Pseudomonas aeruginosa PA1357 – YbaK/aminoacyl-tRNA synthetase-associated domain-containing protein

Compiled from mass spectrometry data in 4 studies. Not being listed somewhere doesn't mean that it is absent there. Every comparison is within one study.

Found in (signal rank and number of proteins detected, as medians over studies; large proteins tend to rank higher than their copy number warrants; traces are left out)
• cultured cells (Pseudomonas aeruginosa with Pseudomonas phage phiKZ)  rank 950 of 2700 (1 study)
• cultured cells  rank 1700 of 3300 (2 studies, 1300 to 2200)
• cultured cells (Pseudomonas aeruginosa with Pseudomonas phage WCHPA-P1)  rank 1900 of 3400 (1 study)